== Uracil-DNA glycosylase (Ung), Mus musculus [P97931] ==

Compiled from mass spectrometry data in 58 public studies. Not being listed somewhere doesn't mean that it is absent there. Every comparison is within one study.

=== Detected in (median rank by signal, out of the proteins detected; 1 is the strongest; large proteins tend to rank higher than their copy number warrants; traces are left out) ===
* CGR8 cells | no. 1300 of 6000 (1 study)
* activated CD4+ T cells | no. 1900 of 4600 (2 studies, 1600 to 2100)
* pluripotent stem cells | no. 2500 of 7000 (1 study)
* embryonic stem cells | no. 2300 of 5000 (22 studies, middle half 2200 to 2700)
* Neuro-2a cells | no. 3100 of 7200 (2 studies, 2400 to 3700)
* neuroblastoma tumor | no. 3400 of 8200 (2 studies, 3100 to 3600)
* gastruloids | no. 2800 of 5000 (1 study)
* somites | no. 3600 of 7500 (1 study)
* retinal progenitor cells | no. 2900 of 4700 (1 study)
* anterior presomitic mesoderm | no. 3700 of 7500 (1 study)
* posterior presomitic mesoderm | no. 3800 of 7400 (1 study)
* embryo | no. 3400 of 5700 (1 study)
* spermatogonia | no. 3600 of 5900 (2 studies, 3200 to 4000)
* spinal cord stem cell cultures | no. 4100 of 7700 (1 study)
* activated B cells | no. 4200 of 7800 (2 studies, 2800 to 5600)
* blood progenitor cells | no. 4400 of 8300 (1 study)
* head | no. 3900 of 5800 (1 study)
* spermatocytes | no. 4500 of 7000 (1 study)
* round spermatids | no. 4800 of 7000 (1 study)
* ML-1 cells | no. 4900 of 7100 (1 study)
* testis | no. 6100 of 9600 (2 studies, 5700 to 6600)

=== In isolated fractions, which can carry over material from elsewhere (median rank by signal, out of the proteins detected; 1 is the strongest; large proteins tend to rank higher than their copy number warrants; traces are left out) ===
* embryonic stem cells, nucleus | no. 1400 of 6700 (1 study)
* embryonic stem cells, chromatin | no. 1700 of 7900 (1 study)
* pluripotent stem cells, chromatin | no. 1600 of 5600 (1 study)

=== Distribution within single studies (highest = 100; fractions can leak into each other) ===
* fractions of neural stem cells: nucleus 100, whole 53, cytosol 24
* fractions of 4T1 cells: motile vesicles 100, blebbisomes 8, 2800 g pellet 3, small extracellular vesicles 1

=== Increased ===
* LPS + IL-4 stimulation vs naive [primary B cells from mouse lymph nodes, activated in culture]: quantified only in LPS + IL-4 (n=3)
* activated vs naive [primary B cells from mouse lymph nodes]: quantified only in Activated control (n=3)
* LPS and IL-4 (24 h) vs naive [CD19+ B cells sorted from lymph nodes of adult C57BL/6 mice]: 6.6-fold (n=3)
* anti-CD40 (40 h) vs naive [B cells purified from lymph nodes of adult C57BL/6 mice]: quantified only in CD40 (n=3)
* anti-CD40 + IL-4 (40 h) vs naive [B cells purified from lymph nodes of adult C57BL/6 mice]: quantified only in CD40 + IL-4 (n=3)
* anti-IgM (40 h) vs naive [B cells purified from lymph nodes of adult C57BL/6 mice]: quantified only in IgM (n=3)
* anti-IgM + anti-CD40 (40 h) vs naive [B cells purified from lymph nodes of adult C57BL/6 mice]: quantified only in IgM + CD40 (n=3); this study has 2 more such comparisons
* CD3/CD28 activation for 48 h vs non-stimulated, empty vector [primary CD4+ T cells from mice transduced with an empty vector]: 1.6-fold (n=4)
* late G1 (high phospho-Rb) vs G0/early G1 (low phospho-Rb) [activated OT-1 CD8 T cells expanded in culture from mouse lymph nodes, fixed and sorted by cell cycle phase]: 4.1-fold (n=3)
* CD3/CD28 stimulation for 48 h vs not stimulated, Foxk1 knockout [CD8+ T cells from wild-type mice]: 2.3-fold (n=4)
* 2iL to serum/LIF for 1 day vs 2iL [mouse E14Tg2a embryonic stem cells]: 1.6-fold (n=3)
* epiblast-like cells (48 h differentiation) vs naive embryonic stem cells, both wild type [epiblast-like cells differentiated for 48 h from mouse J1 embryonic stem cells vs naive mouse J1 embryonic stem cells cultured in 2i/LIF]: 1.5-fold (n=3)
* CDAHFD vs regular chow [liver of mice]: quantified only in CDAHFD (n=6)

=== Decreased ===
* Myc knockout vs control [splenic follicular B cells from mice, sorted and activated in culture with anti-IgM and IL-4 for 24 h]: 1.7-fold (n=3)
* MYCi361 vs untreated, both activated [primary B cells from mouse lymph nodes]: 3.4-fold (n=3)
* TLR9 ligand added vs none, in wild-type B cells stimulated with anti-IgM and anti-CD40 [splenic CD23+ B cells from mice, purified and stimulated in vitro]: 1.7-fold (n=4)
* TLR9 ligand added vs none, in Rock1 knockout B cells stimulated with anti-IgM and anti-CD40 [splenic CD23+ B cells from mice, purified and stimulated in vitro]: 1.7-fold (n=4)
* midostaurin (100 nM, 24 h) vs untreated [subcellular fractions of mouse Ba/F3 cells expressing FLT3-ITD in the juxtamembrane domain]: quantified only in JMD F2 untreated (n=3)
* G2 and M phase vs late G1 phase [activated OT-1 CD8 T cells expanded in culture from mouse lymph nodes, fixed and sorted by cell cycle phase]: 2.4-fold (n=3)
* C. rodentium-attached vs non-attached cells, CRM12 infection at 6 dpi [EpCAM+ colonic epithelial cells sorted from distal colon of C57BL/6 mice]: 1.6-fold (n=3)
* Usp30 knockout vs wild type, IL-2 maintained [in vitro activated cytotoxic T lymphocytes from mouse, maintained in IL-2]: 2-fold (n=4)
* Usp30 knockout vs wild type, both restimulated with anti-CD3 for 4.5 h [in vitro activated cytotoxic T lymphocytes from mouse, maintained in IL-2]: 1.7-fold (n=4)
* 200 nM halofuginone (5 h) vs untreated, in eIF2α A/A cells [mouse embryonic fibroblasts with non-phosphorylatable eIF2α (S51A, A/A)]: 1.4-fold (n=2)
* Ctu1 knockout vs control, both with 50 nM rapamycin [mouse EPP2 pancreatic cancer cells with doxycycline-induced Cas9]: 3.3-fold (n=5)
* Elp3 knockout vs control, both with 50 nM rapamycin [mouse EPP2 pancreatic cancer cells with doxycycline-induced Cas9]: 4-fold (n=5)
* 50 nM rapamycin (40 h) vs DMSO in Ctu1 knockout cells [mouse EPP2 pancreatic cancer cells with doxycycline-induced Cas9]: 2.9-fold (n=5)
* 50 nM rapamycin (40 h) vs DMSO in Elp3 knockout cells [mouse EPP2 pancreatic cancer cells with doxycycline-induced Cas9]: 2.9-fold (n=5)
* Pkp2 conditional knockout vs control [right ventricle of mice]: 1.6-fold (n=5)
* zygotene vs leptotene spermatocytes [sorted male germ cells from mouse testis]: 2.5-fold (n=3)
* early pachytene vs zygotene spermatocytes [sorted male germ cells from mouse testis]: 1.6-fold (n=3)
* retinoic acid (36 h) vs untreated [in vitro cultured undifferentiated spermatogonia from mouse testis]: 1.4-fold (n=3)

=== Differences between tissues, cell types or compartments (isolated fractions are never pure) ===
* MoVes vs small EVs [extracellular vesicles from mouse 4T1 breast cancer cells]: 81-fold higher (n=3)
* MoVes vs large EVs [extracellular vesicles from mouse 4T1 breast cancer cells]: quantified only in MoVes (n=3)
* BFP-positive vs reporter-negative cells [FACS-sorted cells from mouse embryonic stem cell-derived gastruloids]: quantified only in BFP-positive (n=3)
* nucleus vs whole cell input [mouse neural stem cells]: 1.9-fold higher (n=4)
* nucleus vs cytosol [mouse neural stem cells]: 4-fold higher (n=4)

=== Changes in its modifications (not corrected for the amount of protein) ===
* S12 phosphorylation (P97931): etoposide (0.5 µM, 4 h) vs untreated [mouse embryonic stem cells grown in SILAC medium]: 6.7-fold lower (n=2)
* S23 phosphorylation (P97931): HBSS starvation (1 h) vs fed DMEM, in ULK1-re-expressing cells [ULK1/ULK2 double knockout mouse embryonic fibroblasts]: 2-fold lower (n=5)
* S43 phosphorylation (P97931): HBSS starvation (1 h) vs fed DMEM, in ULK1-re-expressing cells [ULK1/ULK2 double knockout mouse embryonic fibroblasts]: 2.9-fold lower (n=5)
* S57 phosphorylation (P97931): HBSS starvation (1 h) vs fed DMEM, in ULK1-re-expressing cells [ULK1/ULK2 double knockout mouse embryonic fibroblasts]: 1.9-fold lower (n=5)
* S57 phosphorylation (P97931): 30 min of epiblast-like cell induction vs untreated [mouse embryonic stem cells (E14TG2a) differentiated towards epiblast-like cells]: 4.2-fold lower (n=4)
* S57 phosphorylation (P97931): cisplatin (5 µM, 4 h) vs untreated [mouse embryonic stem cells grown in SILAC medium]: 1.5-fold lower (n=6)
* S57 phosphorylation (P97931): etoposide (0.5 µM, 4 h) vs untreated [mouse embryonic stem cells grown in SILAC medium]: 2.8-fold lower (n=2)
* S57 phosphorylation (UID40455): 0.1 Gy X-rays vs unirradiated, 0.5 h after irradiation [mouse IB10 embryonic stem cells]: 1.7-fold lower (n=6)
* S57 phosphorylation (UID40455): 1 Gy X-rays vs unirradiated, 0.5 h after irradiation [mouse IB10 embryonic stem cells]: 1.8-fold lower (n=6)
* S57 phosphorylation (UID40455): 1 Gy X-rays vs unirradiated, 4 h after irradiation [mouse IB10 embryonic stem cells]: 2-fold lower (n=6)